Trypanosoma cruzi C4B63_19g275, Putative 2-oxoglutarate dehydrogenase subunit

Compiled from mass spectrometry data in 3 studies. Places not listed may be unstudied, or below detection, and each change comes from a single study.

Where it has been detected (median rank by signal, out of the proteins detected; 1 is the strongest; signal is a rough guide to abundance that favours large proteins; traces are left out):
* cultured cells (Trypanosoma cruzi with Rattus norvegicus) | rank 190 of 3100 (1 study)
* cultured cells | rank 370 of 3200 (1 study)
* trypomastigotes | rank 660 of 2300 (1 study)

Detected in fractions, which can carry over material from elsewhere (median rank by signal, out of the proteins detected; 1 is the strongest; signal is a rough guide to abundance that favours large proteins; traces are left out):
* cultured cells, soluble fraction | rank 100 of 2000 (1 study)

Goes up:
* metacyclic trypomastigotes vs epimastigotes [Trypanosoma cruzi Sylvio X10 metacyclic trypomastigotes purified from culture vs Trypanosoma cruzi Sylvio X10 epimastigotes from axenic culture]: 1.9-fold (n=4)
* amastigotes vs epimastigotes [Trypanosoma cruzi Sylvio X10 amastigotes purified from infected H9-C2 cardiomyocyte cultures vs Trypanosoma cruzi Sylvio X10 epimastigotes from axenic culture]: 1.8-fold (n=4)